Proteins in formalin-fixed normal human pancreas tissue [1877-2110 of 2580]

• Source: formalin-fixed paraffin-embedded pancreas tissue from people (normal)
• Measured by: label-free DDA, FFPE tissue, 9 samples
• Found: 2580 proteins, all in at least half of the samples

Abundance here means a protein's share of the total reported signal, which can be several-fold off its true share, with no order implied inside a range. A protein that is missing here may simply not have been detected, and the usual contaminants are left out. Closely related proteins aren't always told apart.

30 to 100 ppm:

• ACOX1
• ADH1C
• ALDH1A2
• ANKFY1
• BOLA2
• CERS2
• CLIP2
• CNBP
• COX1
• CTSA
• ECPAS
• HDHD2
• HSPA13
• ITIH4
• LIG3
• LSM6
• LYZ
• MBNL1
• MYOF
• NQO2
• OSGEP
• PDE12
• PEF1
• RANBP3
• REEP6
• VAMP3

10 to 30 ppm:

• ABCD3
• ABHD16A
• ACSF3
• ACSL3
• ADAM10
• ALDH4A1
• AMPD2
• ANK3
• AP2S1
• AP3S1
• APOA2
• ARFGAP2
• ARFIP1
• ARL3
• ARMC10
• ARPIN
• ATP2B1
• ATXN2L
• B4GAT1
• Lysosomal alpha-glucosidase (B7Z5V6)
• BCAM
• BHLHA15
• BPNT2
• C9
• CARS2
• CAVIN3
• CCDC9
• CD99
• CDS2
• CHCHD6
• CHGB
• CIB1
• CLDN3
• CLUH
• COG4
• COX3
• CPVL
• CSNK1A1
• CTPS2
• CTSZ
• CUL2
• CUTA
• DCTN3
• DCTN4
• DERL1
• DHRS1
• DHRS7B
• DHX29
• DLG1
• DNAJA3
• DNAJB1
• DNAJC10
• DNAJC5
• DPAGT1
• DRG2
• EDC4
• ELMOD2
• EMC2
• ENAH
• ERGIC2
• EXOC4
• F11R
• FAM98A
• FAM98C
• GAK
• GALE
• GAR1
• GET3
• GHITM
• GIGYF2
• GOLM1
• GOLPH3
• GOLT1B
• GOSR1
• GOSR2
• GSTT2B/GSTT2
• GSTZ1
• HDGFL2
• HEXA
• HGD
• HRG
• HS2ST1
• HSD17B2
• HSPH1
• HYI
• IGBP1
• ITIH1
• JCHAIN
• KGD4
• KIF13B
• KLC4
• KPNA6/KPNA5
• LACTB2
• LAMTOR1
• LANCL2
• LBR
• LCMT1
• LHPP
• LNPEP
• LSM2
• LSS
• LUC7L3
• M6PR
• MAPK3
• MCEE
• MFF
• MMAB
• MRE11
• MRI1
• MRPS22
• MSI2
• MTHFS
• MYCBP
• MYL9
• MYLK
• NASP
• NDUFB1
• NDUFB7
• NFKB1
• NRCAM
• NT5C
• NTPCR
• NUP214
• NXN
• OCIAD2
• PABPN1
• PCYT1A
• PDCD10
• PDP1
• PDS5B
• PFDN5
• PHF5A
• PLAA
• PLVAP
• PMPCB
• PMVK
• POLDIP2
• PPIH
• PPM1B
• PPM1F
• PPME1
• PPP4C
• PPP5C
• PRPF31
• PRPH
• PRPSAP1
• PSMD9
• PSME3
• PTCD3
• PTRHD1
• PYCARD
• RAD50
• RANGAP1
• RAP1GDS1
• RBBP7
• RDH14
• RHEB
• RPA1
• RSL1D1
• RUFY1
• RYR3
• SAFB
• SCRIB
• SCYL1
• SDSL
• SEC23A
• SEC24B
• SEPHS2
• SERPIND1
• SERPINF1
• SGPL1
• SH3GL1
• SLC16A10
• SLC30A7
• SLC3A2
• SNAP23
• SNTB2
• SNX12
• SNX9
• SON
• SORBS3
• SPTBN2
• SRPK1
• SRSF3
• SSRP1
• STAM
• STK39
• STXBP2
• SUPT16H
• TCEAL3/TCEAL6
• TIMM10
• TIMM50
• TMC4
• TMEM126A
• TMEM14C
• TMEM167A
• TMEM263
• TMEM87A
• TUBB4A
• TUBG1/TUBG2
• TUBGCP6
• USP10
• VPS51
• VWA5A
• XRN2
• ZC3HAV1
• ZMPSTE24
• ZNF207